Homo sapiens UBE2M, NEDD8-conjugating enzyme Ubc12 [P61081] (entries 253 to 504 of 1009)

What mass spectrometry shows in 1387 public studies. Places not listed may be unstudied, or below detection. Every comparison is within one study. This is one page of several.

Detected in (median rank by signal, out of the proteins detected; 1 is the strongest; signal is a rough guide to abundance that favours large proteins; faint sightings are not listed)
- NCH82 cells | no. 700 of 2600 (1 study)
- GSC456 glioblastoma stem cells | no. 1200 of 7000 (1 study)
- intestinal organoid monolayers (Homo sapiens with microbial community) | no. 1100 of 6300 (1 study)
- A549 cells (Homo sapiens with Severe acute respiratory syndrome coronavirus 2) | no. 880 of 4100 (4 studies, 790 to 1300)
- HPNE cells | no. 980 of 4900 (1 study)
- A549 cells (Homo sapiens with Influenza A virus) | no. 1200 of 7100 (4 studies, 660 to 1600)
- ML-2 cells | no. 1100 of 5800 (1 study)
- LNCaP-abl cells | no. 600 of 1900 (1 study)
- cortical plate | no. 710 of 2600 (1 study)
- HAP1 cells | no. 1200 of 7000 (12 studies, middle half 850 to 1500)
- SD-1 cells | no. 1100 of 5700 (1 study)
- RD cells | no. 1200 of 7700 (2 studies, 900 to 1600)
- frontal lobe | no. 760 of 3000 (1 study)
- aortic endothelial cells | no. 1100 of 6100 (2 studies, 700 to 1500)
- SKOV3-IP1 cells | no. 1100 of 6300 (1 study)
- A549-ACE2 cells (Homo sapiens with Severe acute respiratory syndrome coronavirus 2) | no. 1100 of 5700 (3 studies, 760 to 1200)
- Caco-2 cells (Homo sapiens with Severe acute respiratory syndrome coronavirus 2) | no. 1000 of 5100 (4 studies, 690 to 1900)
- vertebra | no. 1100 of 5700 (1 study)
- iPSC-derived macrophages | no. 950 of 4500 (4 studies, 700 to 1200)
- red blood cells | no. 410 of 840 (3 studies, 340 to 420)
- SEM cells | no. 1300 of 8100 (1 study)
- HUVEC | no. 1100 of 6300 (6 studies, 800 to 1400)
- C1R cells | no. 670 of 2200 (1 study)
- SeAx cells | no. 840 of 3500 (1 study)
- Jurkat cells | no. 1100 of 5900 (18 studies, middle half 760 to 1500)
- PNT1A cells | no. 1000 of 5300 (1 study)
- PeTa cells | no. 870 of 3700 (1 study)
- cardiac organoids | no. 1000 of 5200 (2 studies, 680 to 1400)
- SUP-T1 cells | no. 740 of 2700 (2 studies, 500 to 990)
- dermal fibroblasts | no. 1100 of 5700 (9 studies, middle half 870 to 1400)
- neuroblastoma cells | no. 890 of 3800 (1 study)
- hippocampus | no. 930 of 4100 (3 studies, 920 to 1100)
- reticulocytes | no. 500 of 1200 (1 study)
- OE19 cells | no. 830 of 3200 (1 study)
- giant cell tumor of bone cells | no. 1200 of 7000 (1 study)
- cerebral cortex | no. 1100 of 5500 (5 studies, 430 to 1200)
- AC16 cells (Homo sapiens with Severe acute respiratory syndrome coronavirus 2) | no. 970 of 4400 (1 study)
- peripheral blood mononuclear cells | no. 1100 of 5900 (5 studies, 920 to 2000)
- chronic lymphocytic leukemia cells | no. 910 of 3800 (3 studies, 680 to 1300)
- Calu-3 cells (Homo sapiens with Severe acute respiratory syndrome coronavirus 2) | no. 1300 of 7400 (4 studies, 900 to 1700)
- bone marrow | no. 920 of 3800 (2 studies, 790 to 1000)
- Calu-3 cells | no. 1300 of 7400 (2 studies, 960 to 1600)
- SQ20B cells | no. 840 of 3200 (1 study)
- cortical neurons | no. 690 of 2200 (1 study)
- KG-1a cells | no. 1200 of 6000 (1 study)
- NCI-H1650 cells | no. 860 of 3300 (1 study)
- melanoma | no. 1300 of 7300 (3 studies, 200 to 1900)
- BT-474 cells | no. 1100 of 5800 (4 studies, 380 to 1400)
- HCC1937 cells | no. 960 of 4100 (1 study)
- dentate gyrus | no. 1100 of 4900 (1 study)
- cancer cell lines | no. 1300 of 6900 (2 studies, 980 to 1500)
- 143B cells | no. 1000 of 4500 (1 study)
- HPB-ALL cells | no. 860 of 3200 (1 study)
- THP-1 macrophages | no. 1100 of 4800 (8 studies, middle half 960 to 1300)
- semen | no. 640 of 1800 (1 study)
- pelvis | no. 1100 of 5400 (1 study)
- Huh7 cells (Homo sapiens with Severe acute respiratory syndrome coronavirus 2) | no. 1200 of 5900 (2 studies, 1100 to 1200)
- ovarian tumor | no. 1300 of 7300 (3 studies, 1300 to 1700)
- HK-2 cells | no. 1000 of 4600 (2 studies, 480 to 1600)
- RPE1 cells | no. 850 of 3000 (5 studies, 650 to 1700)
- adipose tissue mast cells | no. 840 of 3000 (1 study)
- CD4+ T cells | no. 1100 of 5200 (4 studies, 690 to 3000)
- blood platelets | no. 780 of 2600 (4 studies, 720 to 2700)
- Caki-2 cells | no. 710 of 2100 (2 studies, 590 to 820)
- DLD-1 cells | no. 1000 of 4200 (8 studies, middle half 970 to 1100)
- OVCAR-8 cells | no. 1200 of 6000 (3 studies, 740 to 1200)
- pheochromocytoma cells | no. 940 of 3600 (1 study)
- mesenchymal stem cells | no. 1200 of 6300 (3 studies, 1100 to 1300)
- Ramos cells | no. 1000 of 4500 (5 studies, 730 to 1400)
- aortic smooth muscle cells | no. 1100 of 5300 (1 study)
- type 1 skeletal muscle fibers | no. 680 of 1900 (1 study)
- NBL-S cells | no. 980 of 3900 (1 study)
- T cells | no. 960 of 3700 (7 studies, 600 to 1300)
- iPSC-derived myoblasts | no. 1200 of 5700 (1 study)
- cervical squamous cell carcinoma cells | no. 1300 of 6300 (1 study)
- MUTZ-3 cells | no. 1000 of 4200 (1 study)
- liver metastasis | no. 1300 of 7000 (1 study)
- MCF10A cells | no. 1100 of 4500 (10 studies, middle half 1000 to 1400)
- SK-BR-3 cells | no. 1200 of 5600 (3 studies, 930 to 1200)
- low-density neutrophils | no. 900 of 3200 (1 study)
- skin tumor | no. 1300 of 6500 (1 study)
- OCI-Ly1 cells | no. 1400 of 7900 (1 study)
- articular chondrocytes | no. 1400 of 7200 (1 study)
- dental pulp stem cells | no. 1100 of 4400 (1 study)
- activated CD4+ T cells | no. 940 of 3400 (1 study)
- MDA-MB-468 cells | no. 1200 of 5600 (5 studies, 950 to 1700)
- pancreatic islets | no. 1100 of 4700 (3 studies, 820 to 1700)
- Caco-2 cells | no. 1100 of 4900 (6 studies, 600 to 1700)
- Huh1 cells | no. 1200 of 5900 (2 studies, 650 to 1800)
- H9 embryonic stem cells | no. 1100 of 4600 (1 study)
- NLF cells | no. 960 of 3600 (1 study)
- skin-derived mast cells | no. 1000 of 4100 (1 study)
- MOLT-4 cells | no. 1200 of 5600 (2 studies, 1100 to 1300)
- brain microvascular endothelial cells | no. 1100 of 4900 (5 studies, 900 to 1200)
- DKFZ-BT40 cells | no. 1200 of 5600 (1 study)
- platelets | no. 960 of 3500 (5 studies, 530 to 1500)
- synovial fibroblasts | no. 1000 of 4100 (2 studies, 940 to 1100)
- prostate | no. 820 of 2500 (3 studies, 500 to 1200)
- sperm | no. 940 of 3300 (8 studies, middle half 750 to 1200)
- HFFF-TERT fibroblasts (Homo sapiens with Vaccinia virus) | no. 1400 of 6900 (2 studies, 1200 to 1500)
- cardiac microtissue | no. 940 of 3300 (1 study)
- prostate cancer organoids | no. 1400 of 7100 (1 study)
- blood neutrophils | no. 960 of 3500 (10 studies, middle half 880 to 1300)
- T2 cells | no. 1100 of 4700 (1 study)
- tumor pericytes | no. 1200 of 5600 (1 study)
- H1792 cells | no. 890 of 2900 (1 study)
- cancer-associated fibroblasts | no. 1400 of 6700 (2 studies, 1000 to 1700)
- Caki-1 cells | no. 870 of 2800 (2 studies, 740 to 1000)
- placenta barrier model | no. 1400 of 7000 (1 study)
- iPSC-derived neuronal cells | no. 1400 of 7600 (1 study)
- SW48 cells | no. 960 of 3400 (1 study)
- HFFF-TERT fibroblasts | no. 1400 of 6900 (2 studies, 1200 to 1500)
- endometrium | no. 1000 of 4000 (1 study)
- perirhinal cortex | no. 1200 of 4900 (1 study)
- MEL202 R625G-DEG cells | no. 1500 of 7900 (1 study)
- H1944 cells | no. 860 of 2700 (1 study)
- DKFZ-BT66 cells | no. 1300 of 5700 (1 study)
- induced regulatory T cells | no. 980 of 3500 (1 study)
- K029A cells | no. 1400 of 6600 (1 study)
- type 2 skeletal muscle fibers | no. 730 of 1900 (1 study)
- ventricular zone | no. 850 of 2600 (1 study)
- skin fibroblasts | no. 1100 of 4100 (8 studies, middle half 750 to 1300)
- ABC-1 cells | no. 970 of 3300 (1 study)
- ovarian clear cell carcinoma cells | no. 1300 of 6100 (1 study)
- Ewing sarcoma xenograft tumors (Homo sapiens with Mus musculus) | no. 1300 of 5600 (1 study)
- retina | no. 1100 of 4100 (2 studies, 830 to 1300)
- hematopoietic stem cells | no. 990 of 3500 (1 study)
- colon submucosa/wall | no. 930 of 3000 (1 study)
- brainstem | no. 1100 of 4000 (1 study)
- ECRF24 cells | no. 980 of 3300 (1 study)
- SK-N-BE(2) cells | no. 1400 of 6600 (2 studies, 560 to 2200)
- umbilical vein endothelial cells | no. 1100 of 4100 (6 studies, 520 to 1800)
- BxPC-3 cells | no. 830 of 2400 (1 study)
- BeWo b30 cells | no. 1100 of 4000 (1 study)
- hTERT RPE-1 cells | no. 1400 of 7100 (3 studies, 900 to 1600)
- MNT-1 cells | no. 1300 of 5800 (2 studies, 580 to 2000)
- skeletal muscle | no. 840 of 2400 (13 studies, middle half 690 to 980)
- bone marrow mesenchymal progenitor cells | no. 1000 of 3500 (1 study)
- breast | no. 1300 of 5900 (3 studies, 1000 to 2000)
- SK-N-SH cells (Homo sapiens with West Nile virus) | no. 980 of 3200 (1 study)
- olfactory neuroepithelial cells | no. 940 of 2900 (1 study)
- THP-1 cells (Homo sapiens with Semliki Forest virus) | no. 1200 of 4900 (1 study)
- iPSC-derived microglia | no. 1200 of 4800 (4 studies, 740 to 1600)
- SK-N-SH cells (Homo sapiens with Japanese encephalitis virus) | no. 980 of 3200 (1 study)
- PL45 cells | no. 870 of 2500 (1 study)
- bone marrow leukemic blasts | no. 810 of 2200 (1 study)
- cerebral organoids | no. 1300 of 5400 (9 studies, middle half 1000 to 1700)
- KARPAS-45 cells | no. 1000 of 3400 (1 study)
- pancreatic tumor | no. 1300 of 5100 (4 studies, 800 to 1900)
- BJ-5ta cells | no. 1400 of 6400 (1 study)
- HFFF-TERT fibroblasts (Homo sapiens with human cytomegalovirus) | no. 1500 of 7300 (1 study)
- 451Lu cells | no. 1100 of 4000 (1 study)
- KMS-34 cells | no. 1200 of 4700 (1 study)
- VL-17A cells | no. 1400 of 6100 (1 study)
- pancreatic neuroendocrine neoplasm | no. 1500 of 7000 (1 study)
- lung microvascular endothelial cells | no. 1200 of 4600 (1 study)
- stem cell-derived cardiomyocyte aggregates | no. 1100 of 4000 (1 study)
- iPSC-derived cortical neurons | no. 1300 of 5500 (2 studies, 830 to 1800)
- HepG2 cells | no. 1400 of 5800 (21 studies, middle half 1200 to 1700)
- pancreatic duct-like organoids | no. 1300 of 5200 (2 studies, 1200 to 1300)
- T24 cells | no. 1200 of 4400 (4 studies, 640 to 1800)
- HFFF2 cells (Homo sapiens with Human betaherpesvirus 5) | no. 1500 of 6800 (1 study)
- bone marrow mesenchymal stromal cells | no. 1200 of 4800 (2 studies, 1100 to 1400)
- kidney organoids | no. 1100 of 3800 (2 studies, 830 to 1400)
- NCI-H292 cells | no. 810 of 2000 (1 study)
- teratoma | no. 1100 of 3400 (1 study)
- ascending colon | no. 860 of 2300 (1 study)
- Huh7 cells (Homo sapiens with MERS coronavirus) | no. 1500 of 6900 (1 study)
- colon goblet cells | no. 1500 of 6800 (1 study)
- TIG-3 cells | no. 1500 of 6700 (1 study)
- C-33 A cells | no. 670 of 1400 (1 study)
- soleus muscle | no. 1200 of 4700 (2 studies, 500 to 2000)
- interventricular septum | no. 1300 of 5400 (1 study)
- prefrontal cortex | no. 740 of 1600 (3 studies, 560 to 1200)
- HSB-2 cells | no. 1100 of 3300 (1 study)
- trophoblast stem cells | no. 1300 of 5200 (2 studies, 870 to 1800)
- cortical organoids | no. 1300 of 4900 (4 studies, 1100 to 1800)
- A1847 cells | no. 1200 of 4400 (1 study)
- neural stem cell spheroids | no. 940 of 2600 (1 study)
- Burkitt lymphoma tumor | no. 1300 of 4900 (1 study)
- iPSC-derived cardiac cells | no. 1500 of 6800 (1 study)
- ARPE-19 cells | no. 1500 of 6600 (2 studies, 1200 to 1800)
- maternal-fetal contact region | no. 640 of 1200 (1 study)
- iPSC-derived cardiomyocytes | no. 1200 of 4600 (6 studies, 810 to 1600)
- HD-MB03 cells | no. 1200 of 4300 (2 studies, 1100 to 1300)
- iPSC-derived retinal pigment epithelium | no. 1600 of 7600 (1 study)
- SKM-1 cells | no. 1400 of 6000 (1 study)
- macrophages | no. 1100 of 3600 (2 studies, 970 to 1300)
- myotubes | no. 1100 of 3500 (2 studies, 890 to 1300)
- HPDE cells | no. 940 of 2500 (1 study)
- iPSC-derived neural stem cells (Homo sapiens with Zika virus) | no. 720 of 1500 (1 study)
- breast tumor | no. 1200 of 4400 (6 studies, 900 to 1500)
- thoracic aorta | no. 1500 of 6800 (1 study)
- MOLT-16 cells | no. 1100 of 3400 (1 study)
- mammary xenograft tumor (Homo sapiens with Mus musculus) | no. 1700 of 8100 (1 study)
- keratinocytes | no. 1200 of 4000 (5 studies, 680 to 1400)
- cultured cancer cells | no. 1700 of 8300 (1 study)
- A-498 cells | no. 1400 of 5300 (2 studies, 860 to 1900)
- Hs68 cells | no. 640 of 1200 (1 study)
- lentoid bodies | no. 1800 of 8700 (1 study)
- heart | no. 990 of 2800 (5 studies, 930 to 1200)
- granulosa cells | no. 1200 of 4000 (4 studies, 610 to 1700)
- testis | no. 1200 of 3900 (2 studies, 1100 to 1200)
- aortic valve | no. 1200 of 3800 (1 study)
- astrocytes (Homo sapiens with Severe acute respiratory syndrome coronavirus 2) | no. 1400 of 5600 (1 study)
- podocytes | no. 970 of 2700 (2 studies, 930 to 1000)
- pelvis bone marrow | no. 1400 of 5500 (1 study)
- osteoblasts | no. 1600 of 7100 (1 study)
- ALL-SIL cells | no. 1100 of 3300 (1 study)
- hepatic progenitor cells | no. 1100 of 3400 (1 study)
- LOUCY cells | no. 1100 of 3600 (1 study)
- oocytes | no. 830 of 1900 (1 study)
- SK-N-SH cells | no. 1100 of 3300 (1 study)
- mammary epithelial and breast cancer cell lines | no. 1200 of 4300 (1 study)
- dermal lymphatic endothelial cells | no. 1300 of 4600 (1 study)
- iPSC-derived neural stem cells (Homo sapiens with Dengue virus) | no. 730 of 1500 (1 study)
- hCMEC/D3 cells | no. 1400 of 5500 (2 studies, 1000 to 1800)
- LM3 cells | no. 1400 of 5300 (1 study)
- brainstem organoids | no. 1000 of 3000 (1 study)
- amygdala | no. 790 of 1700 (1 study)
- meningioma | no. 890 of 2100 (1 study)
- intervertebral disc (Homo sapiens with Mycobacterium tuberculosis) | no. 720 of 1400 (1 study)
- KGN cells | no. 1200 of 4100 (3 studies, 1200 to 1400)
- HFF-1 cells | no. 1300 of 4700 (4 studies, 680 to 2000)
- CD4+CCR6+ T cells | no. 1400 of 5000 (1 study)
- H226 cells | no. 1100 of 3100 (1 study)
- HPAC cells | no. 940 of 2400 (3 studies, 920 to 1100)
- SNU-387 cells | no. 1500 of 6300 (2 studies, 630 to 2400)
- adrenal gland | no. 1500 of 6300 (3 studies, 850 to 2600)
- CCRF-CEM cells | no. 1200 of 3600 (1 study)
- coronary artery endothelial cells | no. 1200 of 3900 (4 studies, 860 to 1600)
- AML cells | no. 1500 of 5800 (4 studies, 340 to 2700)
- ACHN cells | no. 1100 of 3400 (1 study)
- BT12 cells | no. 940 of 2400 (1 study)
- SUIT-2 cells | no. 930 of 2300 (2 studies, 900 to 960)
- SW1990 cells | no. 1600 of 7000 (1 study)
- GP2d cells | no. 1500 of 6200 (1 study)
- monocyte-derived mature dendritic cells | no. 1200 of 3900 (1 study)
- skull bone marrow | no. 1300 of 4300 (1 study)
- SK-MEL-239 cells | no. 1300 of 4700 (1 study)
- midbrain organoids | no. 1300 of 4400 (2 studies, 1100 to 1400)
- OKF6/TERT1 cells | no. 1300 of 4100 (1 study)
- HGEK-16 gingival keratinocytes (Homo sapiens with Aggregatibacter aphrophilus with Aggregatibacter actinomycetemcomitans) | no. 1100 of 3300 (1 study)
- transplanted colon organoids | no. 1300 of 4700 (1 study)
- differentiated SH-SY5Y cells | no. 720 of 1300 (1 study)
- LGG275 astrocytoma cells | no. 1400 of 5300 (1 study)
- astrocytes (Homo sapiens with Human immunodeficiency virus 1 with Severe acute respiratory syndrome coronavirus 2) | no. 1500 of 5600 (1 study)
- mature monocyte-derived dendritic cells (Homo sapiens with human herpesvirus 2) | no. 1200 of 3800 (1 study)
- SK-HEP-1 cells | no. 1200 of 3600 (1 study)
- diffuse intrinsic pontine glioma cells | no. 1100 of 3300 (1 study)
- AML blasts | no. 1500 of 5800 (2 studies, 920 to 2100)
- fibroblasts | no. 1600 of 6800 (5 studies, 910 to 2800)